Caenorhabditis elegans C53B4.3, Major facilitator superfamily (MFS) profile domain-containing protein [Q18797]

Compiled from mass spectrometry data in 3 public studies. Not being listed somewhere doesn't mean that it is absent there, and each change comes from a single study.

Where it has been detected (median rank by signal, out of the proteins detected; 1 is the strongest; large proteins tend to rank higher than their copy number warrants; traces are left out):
* whole body  #3400 of 5100 (2 studies, 3300 to 3600)

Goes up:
* insoluble protein aggregates from Caenorhabditis elegans | day 6 vs day 0, wild type | 2.4× (n=3)

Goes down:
* whole adult Caenorhabditis elegans worms fed E. coli HT115 | adult day 12 vs adult day 2, both control RNAi | quantified only in control day 2 (n=5)